Proteins captured by catalytically inactive versus active FLAG-CLPP in Clpp-knockout mouse embryonic fibroblasts

The mitochondrial ClpXP protease degrades matrix proteins: CLPX unfolds substrates and threads them into the CLPP peptidase chamber. Replacing CLPP's catalytic serine (S149A) yields a 'trap' that still takes up substrates but cannot cleave them, so substrates accumulate on it. Clpp-knockout mouse embryonic fibroblasts expressed either the FLAG-tagged trap or FLAG-tagged wild-type CLPP. Anti-FLAG pull-downs of the two were compared.

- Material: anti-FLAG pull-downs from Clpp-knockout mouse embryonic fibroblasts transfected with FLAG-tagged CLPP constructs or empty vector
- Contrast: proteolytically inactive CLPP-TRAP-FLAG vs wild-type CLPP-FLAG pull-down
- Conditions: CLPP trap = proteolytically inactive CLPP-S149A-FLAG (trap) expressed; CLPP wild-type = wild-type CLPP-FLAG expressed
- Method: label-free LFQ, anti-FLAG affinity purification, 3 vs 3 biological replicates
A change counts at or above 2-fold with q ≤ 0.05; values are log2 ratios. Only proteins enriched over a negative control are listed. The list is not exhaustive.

Of 526 proteins tested, 9 were higher and none lower in “CLPP trap” than in “CLPP wild-type”.

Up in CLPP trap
- Uqcrc1 (Cytochrome b-c1 complex subunit 1, mitochondrial); +8.3, 3/3 agree
- Poldip2 (Polymerase delta-interacting protein 2); +3.0, 3/3 agree
- Chchd2 (Coiled-coil-helix-coiled-coil-helix domain-containing protein 2); +3.0, 3/3 agree
- Clpx (ATP-dependent clpX-like chaperone, mitochondrial); +2.2, 3/3 agree
- C1qbp (Complement component 1 Q subcomponent-binding protein, mitochondrial); +1.8, 3/3 agree

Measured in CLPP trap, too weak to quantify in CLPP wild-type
- Noct (Nocturnin); 3/3 replicates
- Fpgs (Folylpolyglutamate synthase, mitochondrial); 3/3 replicates
- Mrpl13 (Large ribosomal subunit protein uL13m); 3/3 replicates
- Mrpl18 (Large ribosomal subunit protein uL18m); 3/3 replicates

The cytochrome b-c1 complex subunit UQCRC1 stands out by a wide margin, followed by POLDIP2, CHCHD2, CLPX and C1QBP, all mitochondrial proteins. Two mitochondrial ribosomal proteins and the mitochondrial form of folylpolyglutamate synthase were detected only with the trap. Enrichment on the trap marks candidate substrates, but binding alone does not prove that ClpXP degrades them.